**Keratinocyte-associated transmembrane protein 2 (9530068E07Rik) in Mus musculus [Q3ULW9]**

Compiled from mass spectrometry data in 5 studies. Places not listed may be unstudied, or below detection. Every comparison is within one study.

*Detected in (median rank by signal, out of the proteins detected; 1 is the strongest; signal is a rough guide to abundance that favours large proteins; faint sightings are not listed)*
- Hepa 1-6 cells [no. 500 of 4500 (1 study)]
- fibroblasts [no. 3200 of 7900 (1 study)]
- somites [no. 4100 of 7500 (1 study)]
- anterior presomitic mesoderm [no. 4100 of 7500 (1 study)]
- posterior presomitic mesoderm [no. 4100 of 7400 (1 study)]
- ML-1 cells [no. 4500 of 7000 (1 study)]

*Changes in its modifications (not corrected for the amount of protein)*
- S177 phosphorylation (Q3ULW9): 450 mOsm/l medium vs 350 mOsm/l control, both at 37 °C, in quiescent primary lung fibroblasts from mice, grown to confluence in culture: 1.5-fold lower (n=2)
- S177 phosphorylation (Q3ULW9): 32 °C vs 37 °C, both in 350 mOsm/l medium, in quiescent primary lung fibroblasts from mice, grown to confluence in culture: 3.5-fold higher (n=2)